== Nuclear transition protein 2 (Tnp2), Mus musculus ==

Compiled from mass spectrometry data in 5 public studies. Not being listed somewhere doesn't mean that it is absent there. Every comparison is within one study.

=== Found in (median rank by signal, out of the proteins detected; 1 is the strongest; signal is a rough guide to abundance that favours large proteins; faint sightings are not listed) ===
• testis  no. 910 of 5200 (3 studies, 480 to 1800)
• round spermatids  no. 1300 of 6100 (2 studies, 230 to 2300)

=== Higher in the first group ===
• round spermatids vs late diplotene spermatocytes [sorted male germ cells from mouse testis]: 23-fold (n=3)
• early pachytene vs zygotene spermatocytes [sorted male germ cells from mouse testis]: 2.9-fold (n=3)